# ribH (6,7-dimethyl-8-ribityllumazine synthase), Bordetella pertussis

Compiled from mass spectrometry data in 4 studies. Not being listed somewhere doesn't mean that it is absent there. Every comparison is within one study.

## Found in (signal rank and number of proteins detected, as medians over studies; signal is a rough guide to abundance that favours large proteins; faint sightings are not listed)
cultured cells: no. 140 of 1500 (4 studies, 97 to 570)

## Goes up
iron-depleted vs iron-replete medium, wild type [Bordetella pertussis Tohama I cultured in Steiner-Scholte medium]: 1.8-fold (n=4)

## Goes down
hfq deletion vs wild type, both in iron-depleted medium [Bordetella pertussis Tohama I cultured in Steiner-Scholte medium]: 3.9-fold (n=4)
iron-depleted vs iron-replete medium, hfq mutant [Bordetella pertussis Tohama I cultured in Steiner-Scholte medium]: 2.5-fold (n=4)